## APZ42_033506 Transgelin, Daphnia magna [A0A164L2F8]

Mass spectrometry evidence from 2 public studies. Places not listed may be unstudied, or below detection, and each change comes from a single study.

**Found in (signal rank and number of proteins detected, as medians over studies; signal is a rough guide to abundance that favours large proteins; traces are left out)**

- gut | no. 19 of 5000 (1 study)
- whole body | no. 40 of 4400 (1 study)
- whole organism | no. 69 of 2300 (1 study)